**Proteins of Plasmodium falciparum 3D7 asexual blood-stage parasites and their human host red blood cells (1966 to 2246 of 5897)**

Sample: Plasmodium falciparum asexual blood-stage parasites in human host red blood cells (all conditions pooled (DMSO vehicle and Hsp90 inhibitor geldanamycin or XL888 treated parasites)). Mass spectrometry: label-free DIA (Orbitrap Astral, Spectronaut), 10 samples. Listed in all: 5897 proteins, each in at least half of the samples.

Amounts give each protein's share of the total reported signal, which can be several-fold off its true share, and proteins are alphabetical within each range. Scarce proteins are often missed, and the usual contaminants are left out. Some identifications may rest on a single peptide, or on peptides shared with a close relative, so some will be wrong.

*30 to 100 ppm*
Gene name	Accession	Name	Matched species
ADH5	P11766	Alcohol dehydrogenase class-3	Homo sapiens
ADSL	P30566	Adenylosuccinate lyase	Homo sapiens
AMPD3	Q01432	AMP deaminase 3	Homo sapiens
APMAP	Q9HDC9	Adipocyte plasma membrane-associated protein	Homo sapiens
ARF6	P62330	ADP-ribosylation factor 6	Homo sapiens
ATP6V0D1	P61421	V-type proton ATPase subunit d 1	Homo sapiens
BROX	Q5VW32	BRO1 domain-containing protein BROX	Homo sapiens
C4B	P0C0L5	Complement C4-B	Homo sapiens
CD99	P14209	CD99 antigen	Homo sapiens
CLNS1A	P54105	Methylosome subunit pICln	Homo sapiens
CNIH4	Q9P003	Protein cornichon homolog 4	Homo sapiens
COASY	Q13057	Bifunctional coenzyme A synthase	Homo sapiens
COPS4	Q9BT78	COP9 signalosome complex subunit 4	Homo sapiens
CORO1A	P31146	Coronin-1A	Homo sapiens
CPNE3	O75131	Copine-3	Homo sapiens
CPNE6	O95741	Copine-6	Homo sapiens
CSE1L	P55060	Exportin-2	Homo sapiens
CTTN	Q14247	Src substrate cortactin	Homo sapiens
DBNL	Q9UJU6	Drebrin-like protein	Homo sapiens
DDX31	Q8IBN8	ATP-dependent DNA helicase DDX31	Plasmodium falciparum
DTD	Q8IIS0	D-aminoacyl-tRNA deacylase	Plasmodium falciparum
EIF4E	P06730	Eukaryotic translation initiation factor 4E	Homo sapiens
EPHX1	P07099	Epoxide hydrolase 1	Homo sapiens
FARSA	Q9Y285	Phenylalanine--tRNA ligase alpha subunit	Homo sapiens
FD	Q8IED5	Ferredoxin, apicoplast	Plasmodium falciparum
GDE1	Q9NZC3	Glycerophosphodiester phosphodiesterase 1	Homo sapiens
GNA11	P29992	Guanine nucleotide-binding protein subunit alpha-11	Homo sapiens
GPX4	P36969	Phospholipid hydroperoxide glutathione peroxidase GPX4	Homo sapiens
H1-2	P16403	Histone H1.2	Homo sapiens
HECTD4	Q9Y4D8	Probable E3 ubiquitin-protein ligase HECTD4	Homo sapiens
HNRNPU	Q00839	Heterogeneous nuclear ribonucleoprotein U	Homo sapiens
HSPA4	P34932	Heat shock 70 kDa protein 4	Homo sapiens
HSPB1	P04792	Heat shock protein beta-1	Homo sapiens
HSPE1	P61604	10 kDa heat shock protein, mitochondrial	Homo sapiens
IDE	P14735	Insulin-degrading enzyme	Homo sapiens
IGBP1	P78318	Immunoglobulin-binding protein 1	Homo sapiens
IGFALS	P35858	Insulin-like growth factor-binding protein complex acid labile subunit	Homo sapiens
JADE3	Q92613	Protein Jade-3	Homo sapiens
KIAA1549	Q9HCM3	UPF0606 protein KIAA1549	Homo sapiens
KRAS	P01116	GTPase KRas	Homo sapiens
LGALS9B/LGALS9C	Q3B8N2	Galectin-9B	Homo sapiens
LPIN2	Q92539	Phosphatidate phosphatase LPIN2	Homo sapiens
LRRC40	Q9H9A6	Leucine-rich repeat-containing protein 40	Homo sapiens
LRRC57	Q8N9N7	Leucine-rich repeat-containing protein 57	Homo sapiens
MAPK1	P28482	Mitogen-activated protein kinase 1	Homo sapiens
Mgu	P10746	Uroporphyrinogen-III synthase	Homo sapiens
MOV10	Q9HCE1	Helicase MOV-10	Homo sapiens
MTPN	P58546	Myotrophin	Homo sapiens
NIF3L1	Q9GZT8	NIF3-like protein 1	Homo sapiens
NSFL1C	Q9UNZ2	NSFL1 cofactor p47	Homo sapiens
PABPC1	P11940	Polyadenylate-binding protein 1	Homo sapiens
PAFAH1B1	P43034	Platelet-activating factor acetylhydrolase IB subunit beta	Homo sapiens
PF14_0013	Q8IM77	Uncharacterized J domain-containing protein PF3D7_1401100	Plasmodium falciparum
PF3D7_0102500	Q8I2B4	Erythrocyte binding antigen-181	Plasmodium falciparum
PF3D7_0106700	Q8I275	Small ribosomal subunit assembling AARP2 protein	Plasmodium falciparum
PF3D7_0108700	Q8I255	Secreted ookinete protein, putative	Plasmodium falciparum
PF3D7_0110500	Q8I240	Bromodomain protein, putative	Plasmodium falciparum
PF3D7_0203700	A0A143ZWE8	Protein MAK16, putative	Plasmodium falciparum
PF3D7_0207000	Q7KWJ2	Merozoite surface protein 4	Plasmodium falciparum
PF3D7_0212500	O96205	Uncharacterized protein	Plasmodium falciparum
PF3D7_0214400	O96224	Protein LTV1 homolog	Plasmodium falciparum
PF3D7_0220600	O96278	Exported protein (Hyp9)	Plasmodium falciparum
PF3D7_0301600	C0H468	Uncharacterized protein	Plasmodium falciparum
PF3D7_0303100	O77314	CLP1 P-loop domain-containing protein, putative	Plasmodium falciparum
PF3D7_0308900	O77327	Splicing factor 3B subunit 1, putative	Plasmodium falciparum
PF3D7_0309800	O77335	YTH domain-containing protein, putative	Plasmodium falciparum
PF3D7_0311100	O77355	Pre-mRNA splicing factor, putative	Plasmodium falciparum
PF3D7_0311600	O77351	Dolichyl-diphosphooligosaccharide--protein glycosyltransferase subunit 1	Plasmodium falciparum
PF3D7_0313000	O77363	CCAAT-box DNA binding protein subunit B	Plasmodium falciparum
PF3D7_0314100.1	A0A143ZX23	Vesicle transport v-SNARE protein, putative	Plasmodium falciparum
PF3D7_0320000	C0H480	Protein phosphatase inhibitor 2	Plasmodium falciparum
PF3D7_0323700	O97303	U4/U6.U5 tri-snRNP-associated protein 1, putative	Plasmodium falciparum
PF3D7_0412000	Q9U0H0	LITAF-like zinc finger protein, putative	Plasmodium falciparum
PF3D7_0412200	Q9U0G8	Uncharacterized protein	Plasmodium falciparum
PF3D7_0416400	C0H4A7	histone acetyltransferase	Plasmodium falciparum
PF3D7_0420100	Q8I1N8	non-specific serine/threonine protein kinase	Plasmodium falciparum
PF3D7_0501800	Q8I482	Protein HIRA	Plasmodium falciparum
PF3D7_0502100	Q8I479	HCNGP-like protein	Plasmodium falciparum
PF3D7_0502900	Q8I472	Mitochondrial import inner membrane translocase subunit	Plasmodium falciparum
PF3D7_0503200	Q8I469	ATPase AAA-type core domain-containing protein	Plasmodium falciparum
PF3D7_0504800	C0H4C4	Uncharacterized protein	Plasmodium falciparum
PF3D7_0508700	Q8I416	Pre-mRNA-processing ATP-dependent RNA helicase PRP5, putative	Plasmodium falciparum
PF3D7_0509400	Q8I410	DNA-directed RNA polymerase subunit	Plasmodium falciparum
PF3D7_0512800	Q8I3X9	Uncharacterized protein	Plasmodium falciparum
PF3D7_0514200	Q8I3W5	Uncharacterized protein	Plasmodium falciparum
PF3D7_0519600	Q8I3R4	Zinc finger protein, putative	Plasmodium falciparum
PF3D7_0526200.2	A0A143ZVA6	ADP-ribosylation factor GTPase-activating protein, putative	Plasmodium falciparum
PF3D7_0526900	A0A5K1K8K6	Transmembrane emp24 domain-containing protein, putative	Plasmodium falciparum
PF3D7_0604300	C6KSP1	Uncharacterized protein	Plasmodium falciparum
PF3D7_0609400	C6KSU1	Mitochondrial cardiolipin synthase, putative	Plasmodium falciparum
PF3D7_0618700	C6KT27	Trafficking protein particle complex subunit 6A, putative	Plasmodium falciparum
PF3D7_0623600	C6KT72	Branchpoint-bridging protein	Plasmodium falciparum
PF3D7_0623900	C6KT75	Ribonuclease	Plasmodium falciparum
PF3D7_0625600	C6KT92	Poly(A) polymerase	Plasmodium falciparum
PF3D7_0630300	C6KTD8	DNA-directed DNA polymerase	Plasmodium falciparum
PF3D7_0704300	A0A143ZVW7	ERYTHROCYTE MEMBRANE PROTEIN PFEMP3	Plasmodium falciparum
PF3D7_0707200	C0H4L9	Uncharacterized protein	Plasmodium falciparum
PF3D7_0709100	Q8IBZ8	Cg1 protein	Plasmodium falciparum
PF3D7_0709500	Q8IBZ4	Uncharacterized protein	Plasmodium falciparum
PF3D7_0710100	Q8IBY9	EF-hand domain-containing protein	Plasmodium falciparum
PF3D7_0719300	Q8IBQ9	Actin-related protein, putative	Plasmodium falciparum
PF3D7_0722200	Q8IBN1	Rhoptry-associated leucine zipper-like protein 1	Plasmodium falciparum
PF3D7_0722600	Q8IBM7	U3 small nucleolar RNA-associated protein 7, putative	Plasmodium falciparum
PF3D7_0724400	Q8IBK8	Mitochondrial import inner membrane translocase subunit TIM14, putative	Plasmodium falciparum
PF3D7_0803000	Q8IAN0	Peptidyl-prolyl cis-trans isomerase	Plasmodium falciparum
PF3D7_0805600	A0A143ZY93	PAP2-like protein, putative	Plasmodium falciparum
PF3D7_0811300	C0H4T9	CCR4-associated factor 1	Plasmodium falciparum
PF3D7_0812600	Q8IAW2	E2 ubiquitin-conjugating enzyme	Plasmodium falciparum
PF3D7_0818400	C0H4V7	rRNA-processing protein FCF1, putative	Plasmodium falciparum
PF3D7_0821400	Q8IB48	Uncharacterized protein	Plasmodium falciparum
PF3D7_0821600	Q8IB50	Polyribonucleotide 5'-hydroxyl-kinase Clp1, putative	Plasmodium falciparum
PF3D7_0826500	C0H4Y0	Ubiquitin conjugation factor E4 B, putative	Plasmodium falciparum
PF3D7_0827300	Q8IBA5	Uncharacterized protein	Plasmodium falciparum
PF3D7_0830700	Q8IBD3	Exported protein (Hyp9)	Plasmodium falciparum
PF3D7_0904600	Q8I3A3	ubiquitinyl hydrolase 1	Plasmodium falciparum
PF3D7_0909600	Q8I356	Uncharacterized protein	Plasmodium falciparum
PF3D7_0914100	C0H536	CCAAT-box DNA binding protein subunit B	Plasmodium falciparum
PF3D7_0916600	Q8I2Y6	Protein-lysine N-methyltransferase PF3D7_0916600	Plasmodium falciparum
PF3D7_0916800	C0H541	Mitochondrial import receptor subunit TOM5	Plasmodium falciparum
PF3D7_0917000	Q8I2Y3	Merozoite organizing protein	Plasmodium falciparum
PF3D7_0922700	Q8I2S9	Pre-mRNA-splicing factor 18	Plasmodium falciparum
PF3D7_0924300	C0H556	thiamine diphosphokinase	Plasmodium falciparum
PF3D7_0927000	Q8I2N9	HSP90 co-chaperone p23	Plasmodium falciparum
PF3D7_0928200	Q8I2M7	PCI domain-containing protein	Plasmodium falciparum
PF3D7_0929000	Q8I2M0	Transcription initiation factor TFIID subunit 7, putative	Plasmodium falciparum
PF3D7_0933000	Q8I0W1	CSTF domain-containing protein, putative	Plasmodium falciparum
PF3D7_1001000	Q8IK27	Plasmodium RESA N-terminal domain-containing protein	Plasmodium falciparum
PF3D7_1001400	Q8IK22	Exported lipase 1	Plasmodium falciparum
PF3D7_1001600	Q8IK20	Exported lipase 2	Plasmodium falciparum
PF3D7_1001700	Q8IK19	Plasmodium RESA N-terminal domain-containing protein	Plasmodium falciparum
PF3D7_1004500	Q8IJZ2	Uncharacterized protein	Plasmodium falciparum
PF3D7_1005100	Q8IJY7	U3 small nucleolar RNA-associated protein 25, putative	Plasmodium falciparum
PF3D7_1009400	Q8IJV1	Zinc finger protein, putative	Plasmodium falciparum
PF3D7_1021100	Q8IJJ2	tRNA exportin	Plasmodium falciparum
PF3D7_1021500	Q8IJI8	ATP-dependent RNA helicase ROK1, putative	Plasmodium falciparum
PF3D7_1028300	Q8IJC1	rRNA-processing protein EBP2, putative	Plasmodium falciparum
PF3D7_1028600	Q8IJB8	Uncharacterized protein	Plasmodium falciparum
PF3D7_1030000	Q8IJA5	Transcription elongation factor SPT4, putative	Plasmodium falciparum
PF3D7_1032300	Q8IJ84	Uncharacterized protein	Plasmodium falciparum
PF3D7_1033500	Q8IJ73	WD repeat-containing protein 70, putative	Plasmodium falciparum
PF3D7_1034400	Q8IJ66	Succinate dehydrogenase [ubiquinone] flavoprotein subunit, mitochondrial	Plasmodium falciparum
PF3D7_1034700	Q8IJ63	ADP-ribosylation factor-like protein 1	Plasmodium falciparum
PF3D7_1036700	A0A143ZZR4	Phosducin-like protein 2, putative	Plasmodium falciparum
PF3D7_1039000	Q8IJ21	non-specific serine/threonine protein kinase	Plasmodium falciparum
PF3D7_1110200	Q8IIR0	Pre-mRNA-processing factor 6, putative	Plasmodium falciparum
PF3D7_1111100	Q8IIQ1	Replication factor C subunit 5, putative	Plasmodium falciparum
PF3D7_1112500	Q8IIN8	RNA transcription, translation and transport factor protein, putative	Plasmodium falciparum
PF3D7_1117000	Q8IIJ7	Major facilitator superfamily domain-containing protein	Plasmodium falciparum
PF3D7_1118000	Q8III8	Uncharacterized protein	Plasmodium falciparum
PF3D7_1118400	Q8III4	Haloacid dehalogenase-like hydrolase, putative	Plasmodium falciparum
PF3D7_1118600	Q8III2	Histone acetyltransferase	Plasmodium falciparum
PF3D7_1119600	Q8IIH1	ATP-dependent zinc metalloprotease FTSH, putative	Plasmodium falciparum
PF3D7_1124000	Q8IIC3	Endoplasmic reticulum oxidoreductin, putative	Plasmodium falciparum
PF3D7_1129800	Q8II65	Uncharacterized protein	Plasmodium falciparum
PF3D7_1130700	Q8II57	Structural maintenance of chromosomes protein 1, putative	Plasmodium falciparum
PF3D7_1133900	Q8II26	Uncharacterized protein	Plasmodium falciparum
PF3D7_1134200	Q8II22	Ribosomal RNA-processing protein 12-like conserved domain-containing protein	Plasmodium falciparum
PF3D7_1142000	Q8IHU5	Heptatricopeptide repeat-containing protein, putative	Plasmodium falciparum
PF3D7_1147700	Q8IHP4	ATP synthase subunit delta, mitochondrial, putative	Plasmodium falciparum
PF3D7_1147900	Q8IHP2	Peroxisome assembly protein 22, putative	Plasmodium falciparum
PF3D7_1202600	A0A144A0J9	NFACT RNA-binding domain-containing protein	Plasmodium falciparum
PF3D7_1205700	Q8I5Y8	hydroxyacylglutathione hydrolase	Plasmodium falciparum
PF3D7_1205900	Q8I5Y6	DUF726-domain-containing protein	Plasmodium falciparum
PF3D7_1207100	Q8I5X4	Small subunit rRNA processing factor, putative	Plasmodium falciparum
PF3D7_1208300	Q8I0V5	Acyl carrier protein, mitochondrial, putative	Plasmodium falciparum
PF3D7_1210100	Q8I5U8	Syntaxin, Qa-SNARE family	Plasmodium falciparum
PF3D7_1210300	Q8I5U6	Proteasome assembly chaperone 4	Plasmodium falciparum
PF3D7_1212400	Q8I5S8	Tetratricopeptide repeat protein, putative	Plasmodium falciparum
PF3D7_1217200	A0A144A1F1	Multiple RNA-binding domain-containing protein 1, putative	Plasmodium falciparum
PF3D7_1217500	Q8I5N3	Uncharacterized protein	Plasmodium falciparum
PF3D7_1218900	Q8I5L8	WD repeat-containing protein, putative	Plasmodium falciparum
PF3D7_1222100	Q8I5J2	Uncharacterized protein	Plasmodium falciparum
PF3D7_1223200	Q8I5I4	Nucleus export protein BRR6, putative	Plasmodium falciparum
PF3D7_1225500	Q8I5G2	Small subunit rRNA processing factor, putative	Plasmodium falciparum
PF3D7_1225700	Q8I5G0	VAC14 domain-containing protein, putative	Plasmodium falciparum
PF3D7_1226400	Q8I5F3	Mic1 domain-containing protein	Plasmodium falciparum
PF3D7_1234100	Q8I581	Bromodomain protein, putative	Plasmodium falciparum
PF3D7_1236000	Q8I563	Vesicle transport v-SNARE protein VTI1, putative	Plasmodium falciparum
PF3D7_1237100	Q8I552	Heptatricopeptide repeat-containing protein	Plasmodium falciparum
PF3D7_1237400	Q8I549	Hydrolase, putative	Plasmodium falciparum
PF3D7_1238600	Q8I537	Sphingomyelin phosphodiesterase	Plasmodium falciparum
PF3D7_1239200	Q8I531	AP2 domain transcription factor, putative	Plasmodium falciparum
PF3D7_1245500	A0A144A322	Uncharacterized protein	Plasmodium falciparum
PF3D7_1249300	Q8I4U1	Protein phosphatase PPM4, putative	Plasmodium falciparum
PF3D7_1302600	Q8I701	Deoxyhypusine hydroxylase	Plasmodium falciparum
PF3D7_1304300	Q8IES2	Plasmodium RESA N-terminal domain-containing protein	Plasmodium falciparum
PF3D7_1308400	C0H5A6	Uncharacterized protein	Plasmodium falciparum
PF3D7_1309000	Q8IEM4	Uncharacterized protein	Plasmodium falciparum
PF3D7_1312800	Q8IEJ4	Uncharacterized protein	Plasmodium falciparum
PF3D7_1313700	Q8IEH6	Maf-like protein, putative	Plasmodium falciparum
PF3D7_1315700	Q8IEF7	tRNA (adenine(58)-N(1))-methyltransferase	Plasmodium falciparum
PF3D7_1317700	Q8IED9	Uncharacterized protein	Plasmodium falciparum
PF3D7_1317900	Q8IED7	Nucleolar complex protein 4, putative	Plasmodium falciparum
PF3D7_1323900	A0A5K1K8R6	Protein BCP1, putative	Plasmodium falciparum
PF3D7_1329400	Q8IE53	AMP deaminase	Plasmodium falciparum
PF3D7_1333700	Q8IDZ1	Histone H3-like centromeric protein CSE4	Plasmodium falciparum
PF3D7_1337300	A0A5K1K8K9	Exoribonuclease, putative	Plasmodium falciparum
PF3D7_1345800	A0A5K1K976	WD repeat-containing protein	Plasmodium falciparum
PF3D7_1346200	A0A5K1K8D5	Nuclear import protein MOG1, putative	Plasmodium falciparum
PF3D7_1346500	A0A5K1K8P9	Uncharacterized protein	Plasmodium falciparum
PF3D7_1348500	Q8IDL4	TBC domain protein, putative	Plasmodium falciparum
PF3D7_1349600	A0A5K1K8Z5	Uncharacterized protein	Plasmodium falciparum
PF3D7_1352400	A0A5K1K907	Uncharacterized protein	Plasmodium falciparum
PF3D7_1356800	Q8IDD4	Serine/threonine protein kinase, putative	Plasmodium falciparum
PF3D7_1358100	A0A5K1K911	Sas10 domain-containing protein, putative	Plasmodium falciparum
PF3D7_1360700	A0A5K1K9G1	E3 SUMO-protein ligase PIAS, putative	Plasmodium falciparum
PF3D7_1361000	Q8ID96	Protein arginine N-methyltransferase	Plasmodium falciparum
PF3D7_1363200	Q8ID74	Bifunctional polynucleotide phosphatase/kinase	Plasmodium falciparum
PF3D7_1366800	C0H5K9	Phosphatidylserine synthase, putative	Plasmodium falciparum
PF3D7_1402700	A0A144A0W9	U2 snRNP-associated SURP motif-containing protein, putative	Plasmodium falciparum
PF3D7_1407200	Q8IM22	t-SNARE coiled-coil homology domain-containing protein	Plasmodium falciparum
PF3D7_1407300	Q8IM21	Pre-mRNA-splicing factor 38B, putative	Plasmodium falciparum
PF3D7_1409600	Q8ILZ9	Phosphoglycerate mutase	Plasmodium falciparum
PF3D7_1409900	Q8ILZ6	Phosphatidate cytidylyltransferase	Plasmodium falciparum
PF3D7_1415000	Q8ILU6	Uracil-DNA glycosylase	Plasmodium falciparum
PF3D7_1415400	Q8ILU2	Btz domain-containing protein	Plasmodium falciparum
PF3D7_1422400	Q8ILM9	Nrap protein domain-containing protein	Plasmodium falciparum
PF3D7_1423300	Q8ILL9	Serine/threonine-protein phosphatase	Plasmodium falciparum
PF3D7_1426800	Q8ILJ6	Uncharacterized protein	Plasmodium falciparum
PF3D7_1431300	Q8ILF2	Large subunit GTPase 1, putative	Plasmodium falciparum
PF3D7_1432700	A0A144A3E6	protein-L-isoaspartate(D-aspartate) O-methyltransferase	Plasmodium falciparum
PF3D7_1433000	C6S3I4	Nucleolar protein 10	Plasmodium falciparum
PF3D7_1435700.2	A0A144A3H8	Ataxin-2 like protein, putative	Plasmodium falciparum
PF3D7_1437400	Q8IL92	Pantothenate kinase 2, putative	Plasmodium falciparum
PF3D7_1439400	Q8IL75	Cytochrome b-c1 complex subunit Rieske, putative	Plasmodium falciparum
PF3D7_1441100	Q8IL59	KS1 protein	Plasmodium falciparum
PF3D7_1442500	Q8IL46	Geranylgeranyl transferase type-2 subunit alpha	Plasmodium falciparum
PF3D7_1442900	Q8IL42	Protein transport protein SEC7, putative	Plasmodium falciparum
PF3D7_1445400	Q8IL19	Protein serine/threonine kinase-1	Plasmodium falciparum
PF3D7_1446500	Q8IL08	Nucleoporin NUP313, putative	Plasmodium falciparum
PF3D7_1450300	Q8IKX3	NADPH--cytochrome P450 reductase, putative	Plasmodium falciparum
PF3D7_1450400	Q8IKX2	Zinc finger protein, putative	Plasmodium falciparum
PF3D7_1453000	Q8IKU7	WD repeat-containing protein	Plasmodium falciparum
PF3D7_1457500	Q8IKQ5	Vacuolar protein sorting-associated protein 4	Plasmodium falciparum
PF3D7_1461400	Q8IKL8	MORN repeat protein, putative	Plasmodium falciparum
PF3D7_1461600	Q8IKL7	Splicing factor 3B subunit 2, putative	Plasmodium falciparum
PF3D7_1463000	Q8IKK5	Mediator of RNA polymerase II transcription subunit 20, putative	Plasmodium falciparum
PF3D7_1463300	Q8IKK3	DNA polymerase alpha subunit B	Plasmodium falciparum
PF3D7_1466800	Q8IKG9	Uncharacterized protein	Plasmodium falciparum
PF3D7_1468800	Q8IKE9	U2 snRNP auxiliary factor large subunit	Plasmodium falciparum
PF3D7_1469800	Q8IKD9	Uncharacterized protein	Plasmodium falciparum
PF3D7_1470700	Q8IKD1	Asparagine-rich protein	Plasmodium falciparum
PF3D7_1473500	Q8IKA2	Uncharacterized protein	Plasmodium falciparum
PF3D7_1476300	Q8IK74	Plasmodium RESA N-terminal domain-containing protein	Plasmodium falciparum
PF3D7_1476700	Q8IK69	Lysophospholipase, putative	Plasmodium falciparum
PFF0285c	C6KSQ6	Probable DNA repair protein RAD50	Plasmodium falciparum
PGLS	O95336	6-phosphogluconolactonase	Homo sapiens
PHF13	Q86YI8	PHD finger protein 13	Homo sapiens
PLEC	Q15149	Plectin	Homo sapiens
PON1	P27169	Serum paraoxonase/arylesterase 1	Homo sapiens
PPP2CA	P67775	Serine/threonine-protein phosphatase 2A catalytic subunit alpha isoform	Homo sapiens
PPP2R5D	Q14738	Serine/threonine-protein phosphatase 2A 56 kDa regulatory subunit delta isoform	Homo sapiens
prx	Q5MYR6	Peroxiredoxin	Plasmodium falciparum
PSMD12	O00232	26S proteasome non-ATPase regulatory subunit 12	Homo sapiens
PSMD6	Q15008	26S proteasome non-ATPase regulatory subunit 6	Homo sapiens
PSMD7	P51665	26S proteasome non-ATPase regulatory subunit 7	Homo sapiens
PTBP1	P26599	Polypyrimidine tract-binding protein 1	Homo sapiens
PTPRC	P08575	Receptor-type tyrosine-protein phosphatase C	Homo sapiens
RAB1A	P62820	Ras-related protein Rab-1A	Homo sapiens
RAD23A	P54725	UV excision repair protein RAD23 homolog A	Homo sapiens
RAPGEF2	Q9Y4G8	Rap guanine nucleotide exchange factor 2	Homo sapiens
RPEL1/RPE	Q2QD12	Ribulose-phosphate 3-epimerase-like protein 1	Homo sapiens
RTCA	O00442	RNA 3'-terminal phosphate cyclase	Homo sapiens
RTN3	O95197	Reticulon-3	Homo sapiens
SNCA	P37840	Alpha-synuclein	Homo sapiens
SORD	Q00796	Sorbitol dehydrogenase	Homo sapiens
SPDYC	Q5MJ68	Speedy protein C	Homo sapiens
SSR1	P43307	Translocon-associated protein subunit alpha	Homo sapiens
TBC1D10B	Q4KMP7	TBC1 domain family member 10B	Homo sapiens
TGFB3	P10600	Transforming growth factor beta-3 proprotein	Homo sapiens
TMBIM1	Q969X1	Protein lifeguard 3	Homo sapiens
TMCC2	O75069	Transmembrane and coiled-coil domains protein 2	Homo sapiens
TMED9	Q9BVK6	Transmembrane emp24 domain-containing protein 9	Homo sapiens
TMEM167A	Q8TBQ9	Protein kish-A	Homo sapiens
TMEM50B	P56557	Transmembrane protein 50B	Homo sapiens
TMOD3	Q9NYL9	Tropomodulin-3	Homo sapiens
UBE2V1	Q13404	Ubiquitin-conjugating enzyme E2 variant 1	Homo sapiens
UFM1	P61960	Ubiquitin-fold modifier 1	Homo sapiens
USP15	Q9Y4E8	Ubiquitin carboxyl-terminal hydrolase 15	Homo sapiens
VPS25	Q9BRG1	Vacuolar protein-sorting-associated protein 25	Homo sapiens
WDR91	A4D1P6	WD repeat-containing protein 91	Homo sapiens